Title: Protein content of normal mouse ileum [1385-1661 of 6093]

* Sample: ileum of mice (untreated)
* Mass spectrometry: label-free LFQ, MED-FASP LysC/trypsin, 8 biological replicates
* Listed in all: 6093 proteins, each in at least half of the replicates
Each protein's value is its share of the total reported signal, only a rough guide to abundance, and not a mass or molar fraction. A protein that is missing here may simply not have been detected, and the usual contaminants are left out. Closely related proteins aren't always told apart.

Tubb2a (Tubulin beta-2A chain): 110 ppm; Itga3 (Integrin alpha-3): 110 ppm; Ttll12 (Tubulin--tyrosine ligase-like protein 12): 110 ppm; Lgals3bp (Galectin-3-binding protein): 110 ppm; Lamb2 (Laminin subunit beta-2): 110 ppm; Oplah (5-oxoprolinase): 110 ppm; Ndufb6 (NADH dehydrogenase [ubiquinone] 1 beta subcomplex subunit 6): 110 ppm; H6pd (GDH/6PGL endoplasmic bifunctional protein): 110 ppm; Sec24a (Protein transport protein Sec24A): 110 ppm; Psmb5 (Proteasome subunit beta type-5): 110 ppm; Gna13 (Guanine nucleotide-binding protein subunit alpha-13): 110 ppm; Ppp2r2a (Serine/threonine-protein phosphatase 2A 55 kDa regulatory subunit B alpha isoform): 110 ppm; Trpm4 (Transient receptor potential cation channel subfamily M member 4): 110 ppm; Eif5b (Eukaryotic translation initiation factor 5B): 110 ppm; Papss1 (Bifunctional 3'-phosphoadenosine 5'-phosphosulfate synthase 1): 110 ppm; Fam83h (Protein FAM83H): 110 ppm; Ces2a (Pyrethroid hydrolase Ces2a): 110 ppm; Ero1a (ERO1-like protein alpha): 110 ppm; Adsl (Adenylosuccinate lyase): 110 ppm; Pdcd6 (Programmed cell death protein 6): 110 ppm.
Otub1 (Ubiquitin thioesterase OTUB1): 110 ppm; Stoml2 (Stomatin-like protein 2, mitochondrial): 110 ppm; Pon2 (Serum paraoxonase/arylesterase 2): 110 ppm; Arl1 (ADP-ribosylation factor-like protein 1): 110 ppm; Ugt1a1 (UDP-glucuronosyltransferase 1A1): 110 ppm; Reep5 (Receptor expression-enhancing protein 5): 110 ppm; Prdx3 (Thioredoxin-dependent peroxide reductase, mitochondrial): 110 ppm; Rpl3l (Large ribosomal subunit protein uL3-like): 110 ppm; Ech1 (Delta(3,5)-Delta(2,4)-dienoyl-CoA isomerase, mitochondrial): 110 ppm; Gsdmd (Gasdermin-D): 110 ppm; Dtx3l (E3 ubiquitin-protein ligase DTX3L): 110 ppm; Rab8a (Ras-related protein Rab-8A): 110 ppm; Cisd1 (CDGSH iron-sulfur domain-containing protein 1): 110 ppm; Srp54 (Signal recognition particle subunit SRP54): 110 ppm; Cyrib (CYFIP-related Rac1 interactor B): 110 ppm; Fen1 (Flap endonuclease 1): 110 ppm; Acot7 (Cytosolic acyl coenzyme A thioester hydrolase): 110 ppm; Atp8b1 (Phospholipid-transporting ATPase IC): 110 ppm; Pdcd10 (Programmed cell death protein 10): 110 ppm; Adh1 (Alcohol dehydrogenase 1): 110 ppm.
Col1a2 (Collagen alpha-2(I) chain): 110 ppm; Snx9 (Sorting nexin-9): 110 ppm; Ssr4 (Translocon-associated protein subunit delta): 110 ppm; Ap3d1 (AP-3 complex subunit delta-1): 100 ppm; Rabac1 (Prenylated Rab acceptor protein 1): 100 ppm; Apol10a (Apolipoprotein L 10A): 100 ppm; B2m (Beta-2-microglobulin): 100 ppm; Rfk (Riboflavin kinase): 100 ppm; Rhog (Rho-related GTP-binding protein RhoG): 100 ppm; Camk1d (Calcium/calmodulin-dependent protein kinase type 1D): 100 ppm; Sec63 (Translocation protein SEC63 homolog): 100 ppm; Serpina1b (Alpha-1-antitrypsin 1-2): 100 ppm; Tap2 (Antigen peptide transporter 2): 100 ppm; Mrps34 (Small ribosomal subunit protein mS34): 100 ppm; As3mt (Arsenite methyltransferase): 100 ppm; Hmgn2 (Non-histone chromosomal protein HMG-17): 100 ppm; Csde1 (Cold shock domain-containing protein E1): 100 ppm; Gdi1 (Rab GDP dissociation inhibitor alpha): 100 ppm; Anapc2 (Anaphase-promoting complex subunit 2): 100 ppm; U2surp (U2 snRNP-associated SURP motif-containing protein): 100 ppm.
Phgdh (D-3-phosphoglycerate dehydrogenase): 100 ppm; Xpo7 (Exportin-7): 100 ppm; Mpst (3-mercaptopyruvate sulfurtransferase): 100 ppm; Ndufa7 (NADH dehydrogenase [ubiquinone] 1 alpha subcomplex subunit 7): 100 ppm; Get3 (ATPase GET3): 100 ppm; Napa (Alpha-soluble NSF attachment protein): 100 ppm; Dpysl3 (Dihydropyrimidinase-like 3): 100 ppm; Htt (Huntingtin): 100 ppm; Mtatp8 (ATP synthase F(0) complex subunit 8): 100 ppm; Blvra (Biliverdin reductase A): 100 ppm; Utrn (Utrophin): 100 ppm; Rps21 (Small ribosomal subunit protein eS21): 100 ppm; Mtdh (Protein LYRIC): 100 ppm; Dsc2 (Desmocollin-2): 100 ppm; Crip2 (Cysteine-rich protein 2): 100 ppm; Ints7 (Integrator complex subunit 7): 100 ppm; Arg2 (Arginase-2, mitochondrial): 100 ppm; Pabpn1 (Polyadenylate-binding protein 2): 100 ppm; Mtx1 (Metaxin-1): 100 ppm; Afdn (Afadin): 100 ppm.
Grpel1 (GrpE protein homolog 1, mitochondrial): 100 ppm; Eif1ax (Eukaryotic translation initiation factor 1A, X-chromosomal): 100 ppm; Cd74 (H-2 class II histocompatibility antigen gamma chain): 100 ppm; Nsun2 (RNA cytosine C(5)-methyltransferase NSUN2): 100 ppm; Nap1l4 (Nucleosome assembly protein 1-like 4): 100 ppm; Niban1 (Protein Niban 1): 100 ppm; Stk24 (Serine/threonine-protein kinase 24): 100 ppm; Tnxb (Tenascin X): 100 ppm; Xrn2 (5'-3' exoribonuclease 2): 100 ppm; Ctsc (Dipeptidyl peptidase 1): 100 ppm; Pccb (Propionyl-CoA carboxylase beta chain, mitochondrial): 100 ppm; Slc51b (Organic solute transporter subunit beta): 100 ppm; Dnmt1 (DNA (cytosine-5)-methyltransferase 1): 100 ppm; Cdc5l (Cell division cycle 5-like protein): 99 ppm; Nqo1 (NAD(P)H dehydrogenase [quinone] 1): 99 ppm; Arrb1 (Beta-arrestin-1): 99 ppm; Timm44 (Mitochondrial import inner membrane translocase subunit TIM44): 98 ppm; Skt (Sickle tail protein): 98 ppm; Usp7 (Ubiquitin carboxyl-terminal hydrolase 7): 98 ppm; Gcc2 (GRIP and coiled-coil domain-containing protein 2): 98 ppm.
Esrp1 (Epithelial splicing regulatory protein 1): 98 ppm; Osbp (Oxysterol-binding protein 1): 98 ppm; Ebp (3-beta-hydroxysteroid-Delta(8),Delta(7)-isomerase): 98 ppm; Lgals9 (Galectin-9): 98 ppm; Snrpg (Small nuclear ribonucleoprotein G): 98 ppm; Srsf10 (Serine/arginine-rich splicing factor 10): 98 ppm; Prkag1 (5'-AMP-activated protein kinase subunit gamma-1): 98 ppm; Slc25a35 (Solute carrier family 25 member 35): 97 ppm; Irgm1 (Immunity-related GTPase family M protein 1): 97 ppm; Cmbl (Carboxymethylenebutenolidase homolog): 97 ppm; Palld (Palladin): 97 ppm; Tmed4 (Transmembrane emp24 domain-containing protein 4): 97 ppm; Clpp (ATP-dependent Clp protease proteolytic subunit, mitochondrial): 97 ppm; Prps1 (Ribose-phosphate pyrophosphokinase 1): 97 ppm; Ndufb5 (NADH dehydrogenase [ubiquinone] 1 beta subcomplex subunit 5, mitochondrial): 97 ppm; Pgp (Glycerol-3-phosphate phosphatase): 97 ppm; Cpne1 (Copine-1): 97 ppm; Pdzk1 (Na(+)/H(+) exchange regulatory cofactor NHE-RF3): 97 ppm; Tspan8 (Tetraspanin-8): 96 ppm; Tuba4a (Tubulin alpha-4A chain): 96 ppm.
Apool (MICOS complex subunit Mic27): 96 ppm; Mov10 (Putative helicase MOV-10): 96 ppm; Apoa4 (Apolipoprotein A-IV): 96 ppm; Dpyd (Dihydropyrimidine dehydrogenase [NADP(+)]): 96 ppm; Uap1 (UDP-N-acetylhexosamine pyrophosphorylase): 96 ppm; Fkbp3 (Peptidyl-prolyl cis-trans isomerase FKBP3): 95 ppm; Slc25a22 (Mitochondrial glutamate carrier 1): 95 ppm; Hmgn5 (High mobility group nucleosome-binding domain-containing protein 5): 95 ppm; Mtpn (Myotrophin): 95 ppm; Nectin2 (Nectin-2): 95 ppm; Lypla1 (Acyl-protein thioesterase 1): 95 ppm; Psmd14 (26S proteasome non-ATPase regulatory subunit 14): 95 ppm; Blvrb (Flavin reductase (NADPH)): 95 ppm; Ttc38 (Tetratricopeptide repeat protein 38): 95 ppm; Scrib (Protein scribble homolog): 95 ppm; Gsdmc2 (Gasdermin-C2): 95 ppm; Eif4a2 (Eukaryotic initiation factor 4A-II): 95 ppm; Nipsnap3b (Protein NipSnap homolog 3B): 94 ppm; Prmt5 (Protein arginine N-methyltransferase 5): 94 ppm; Smtn (Smoothelin): 94 ppm.
Preb (Guanine nucleotide-exchange factor SEC12): 94 ppm; Acat2 (Acetyl-CoA acetyltransferase, cytosolic): 94 ppm; Adpgk (ADP-dependent glucokinase): 94 ppm; Slc25a20 (Mitochondrial carnitine/acylcarnitine carrier protein): 94 ppm; Pon3 (Serum paraoxonase/lactonase 3): 94 ppm; Pml (Protein PML): 94 ppm; Ufl1 (E3 UFM1-protein ligase 1): 94 ppm; F11r (Junctional adhesion molecule A): 94 ppm; Lnpep (Leucyl-cystinyl aminopeptidase): 94 ppm; Tes (Testin): 94 ppm; Cyp51a1 (Lanosterol 14-alpha demethylase): 94 ppm; Uba7 (Ubiquitin-like modifier-activating enzyme 7): 93 ppm; Mon2 (Protein MON2 homolog): 93 ppm; Cisd3 (CDGSH iron-sulfur domain-containing protein 3, mitochondrial): 93 ppm; Fis1 (Mitochondrial fission 1 protein): 93 ppm; Uqcrh (Cytochrome b-c1 complex subunit 6, mitochondrial): 93 ppm; Sar1b (Small COPII coat GTPase SAR1B): 93 ppm; Cbx3 (Chromobox protein homolog 3): 93 ppm; Sh3bgrl3 (SH3 domain-binding glutamic acid-rich-like protein 3): 93 ppm; Rps6ka3 (Ribosomal protein S6 kinase alpha-3): 93 ppm.
Plaa (Phospholipase A-2-activating protein): 93 ppm; Cpd (Carboxypeptidase D): 93 ppm; Arfip1 (Arfaptin-1): 93 ppm; Trim31 (E3 ubiquitin-protein ligase TRIM31): 93 ppm; Reep6 (Receptor expression-enhancing protein 6): 92 ppm; Ndufb8 (NADH dehydrogenase [ubiquinone] 1 beta subcomplex subunit 8, mitochondrial): 92 ppm; Magoh/Magohb (Protein mago nashi homolog): 92 ppm; Rab5a (Ras-related protein Rab-5A): 92 ppm; Nsdhl (Sterol-4-alpha-carboxylate 3-dehydrogenase, decarboxylating): 92 ppm; Acot9 (Acyl-coenzyme A thioesterase 9, mitochondrial): 92 ppm; Tmem30b (Cell cycle control protein 50B): 92 ppm; Prrc2c (Protein PRRC2C): 92 ppm; Gak (Cyclin-G-associated kinase): 91 ppm; Srprb (Signal recognition particle receptor subunit beta): 91 ppm; Eif3k (Eukaryotic translation initiation factor 3 subunit K): 91 ppm; Hpcal1 (Hippocalcin-like protein 1): 91 ppm; Mpc2 (Mitochondrial pyruvate carrier 2): 91 ppm; Tnpo3 (Transportin-3): 91 ppm; Gatd3 (Glutamine amidotransferase-like class 1 domain-containing protein 3, mitochondrial): 91 ppm; Cisd2 (CDGSH iron-sulfur domain-containing protein 2): 91 ppm.
Hip1r (Huntingtin-interacting protein 1-related protein): 91 ppm; Fam3b (Protein FAM3B): 90 ppm; Ssr3 (Translocon-associated protein subunit gamma): 90 ppm; Mapk13 (Mitogen-activated protein kinase 13): 90 ppm; Ace (Angiotensin-converting enzyme): 90 ppm; Aup1 (Lipid droplet-regulating VLDL assembly factor AUP1): 90 ppm; Idi1 (Isopentenyl-diphosphate Delta-isomerase 1): 90 ppm; Niban2 (Protein Niban 2): 90 ppm; Abcc3 (ATP-binding cassette sub-family C member 3): 90 ppm; Scrn2 (Secernin-2): 89 ppm; Timm50 (Mitochondrial import inner membrane translocase subunit TIM50): 89 ppm; Prdm16 (Histone-lysine N-methyltransferase PRDM16): 89 ppm; Tmt1b (Thiol S-methyltransferase TMT1B): 89 ppm; Acp6 (Lysophosphatidic acid phosphatase type 6): 89 ppm; Vps29 (Vacuolar protein sorting-associated protein 29): 89 ppm; Tmed9 (Transmembrane emp24 domain-containing protein 9): 89 ppm; Hmgcl (Hydroxymethylglutaryl-CoA lyase, mitochondrial): 89 ppm; Ogt (UDP-N-acetylglucosamine--peptide N-acetylglucosaminyltransferase 110 kDa subunit): 89 ppm; Cpsf1 (Cleavage and polyadenylation specificity factor subunit 1): 88 ppm; Ggt5 (Glutathione hydrolase 5 proenzyme): 88 ppm.
Pfkm (ATP-dependent 6-phosphofructokinase, muscle type): 88 ppm; Gps1 (COP9 signalosome complex subunit 1): 88 ppm; Ephx2 (Bifunctional epoxide hydrolase 2): 88 ppm; Nit1 (Deaminated glutathione amidase): 88 ppm; Defa30 (Defensin, alpha, 30): 88 ppm; Psmb7 (Proteasome subunit beta type-7): 88 ppm; Ndufb3 (NADH dehydrogenase [ubiquinone] 1 beta subcomplex subunit 3): 88 ppm; Mavs (Mitochondrial antiviral-signaling protein): 87 ppm; H2-T3 (H-2 class I histocompatibility antigen, TLA(B) alpha chain): 87 ppm; Cd9 (CD9 antigen): 87 ppm; Zc3h15 (Zinc finger CCCH domain-containing protein 15): 87 ppm; Pdap1 (28 kDa heat- and acid-stable phosphoprotein): 87 ppm; Man2b1 (Lysosomal alpha-mannosidase): 87 ppm; Tsg101 (Tumor susceptibility gene 101 protein): 87 ppm; Nup210 (Nuclear pore membrane glycoprotein 210): 87 ppm; Myg1 (MYG1 exonuclease): 87 ppm; Cdc42bpb (Serine/threonine-protein kinase MRCK beta): 87 ppm; Ykt6 (Synaptobrevin homolog YKT6): 87 ppm; Slc25a23 (Mitochondrial adenyl nucleotide antiporter SLC25A23): 86 ppm, detected in 7 of 8; Nup133 (Nuclear pore complex protein Nup133): 86 ppm.
Glb1 (Beta-galactosidase): 86 ppm; Fermt3 (Fermitin family homolog 3): 86 ppm; Arf6 (ADP-ribosylation factor 6): 86 ppm; Cobl (Protein cordon-bleu): 86 ppm; Tbcb (Tubulin-folding cofactor B): 86 ppm; Psmd4 (26S proteasome non-ATPase regulatory subunit 4): 86 ppm; Ubxn1 (UBX domain-containing protein 1): 85 ppm; Akap12 (A-kinase anchor protein 12): 85 ppm; Rbbp4 (Histone-binding protein RBBP4): 85 ppm; Ostf1 (Osteoclast-stimulating factor 1): 85 ppm; Eml2 (Echinoderm microtubule-associated protein-like 2): 85 ppm; Rdh11 (Retinol dehydrogenase 11): 85 ppm; Cdc37 (Hsp90 co-chaperone Cdc37): 85 ppm; Mpc1 (Mitochondrial pyruvate carrier 1): 85 ppm; Arhgef16 (Rho guanine nucleotide exchange factor 16): 85 ppm; Hspa4l (Heat shock 70 kDa protein 4L): 85 ppm; Mob1b (MOB kinase activator 1B): 85 ppm; Ltn1 (E3 ubiquitin-protein ligase listerin): 85 ppm; Cops4 (COP9 signalosome complex subunit 4): 85 ppm; Ralb (Ras-related protein Ral-B): 85 ppm.
Dmbt1 (Scavenger receptor cysteine-rich domain-containing protein DMBT1): 85 ppm; Gba1 (Lysosomal acid glucosylceramidase): 85 ppm; Tap1 (Antigen peptide transporter 1): 85 ppm; Mpi (Mannose-6-phosphate isomerase): 84 ppm; Efl1 (Elongation factor-like GTPase 1): 84 ppm; Nipsnap1 (Protein NipSnap homolog 1): 84 ppm; Abcg2 (Broad substrate specificity ATP-binding cassette transporter ABCG2): 84 ppm; Ctsb (Cathepsin B): 84 ppm; Copz1 (Coatomer subunit zeta-1): 84 ppm; Dbt (Lipoamide acyltransferase component of branched-chain alpha-keto acid dehydrogenase complex, mitochondrial): 84 ppm; Ociad2 (OCIA domain-containing protein 2): 84 ppm; Tln2 (Talin-2): 84 ppm; Supt5h (Transcription elongation factor SPT5): 84 ppm; Pycr2 (Pyrroline-5-carboxylate reductase 2): 84 ppm; Sf1 (Splicing factor 1): 84 ppm; Elf2 (ETS-related transcription factor Elf-2): 84 ppm, detected in 6 of 8; Atp5pf (ATP synthase peripheral stalk subunit F6, mitochondrial): 83 ppm; Ermp1 (Endoplasmic reticulum metallopeptidase 1): 83 ppm; Pds5a (Sister chromatid cohesion protein PDS5 homolog A): 83 ppm; Csnk1a1 (Casein kinase I isoform alpha): 83 ppm.
Sec23ip (SEC23-interacting protein): 83 ppm; Nucb2 (Nucleobindin-2): 83 ppm; Fau (Ubiquitin-like FUBI-ribosomal protein eS30 fusion protein): 83 ppm; Snrpn/Snrpb (Small nuclear ribonucleoprotein-associated protein N): 83 ppm; Papln (Papilin): 83 ppm; Prkacb (cAMP-dependent protein kinase catalytic subunit beta): 83 ppm; Tmem214 (Transmembrane protein 214): 83 ppm; Sfxn3 (Sideroflexin-3): 83 ppm; Rtn3 (Reticulon-3): 82 ppm; Ppp3ca (Protein phosphatase 3 catalytic subunit alpha): 82 ppm; Eif3j1/Eif3j2 (Eukaryotic translation initiation factor 3 subunit J-A): 82 ppm; Scpep1 (Retinoid-inducible serine carboxypeptidase): 82 ppm; Smim24 (Small integral membrane protein 24): 82 ppm; Gpat3 (Glycerol-3-phosphate acyltransferase 3): 82 ppm; Ndufab1 (Acyl carrier protein, mitochondrial): 82 ppm; Pold1 (DNA polymerase delta catalytic subunit): 82 ppm; Metap2 (Methionine aminopeptidase 2): 82 ppm.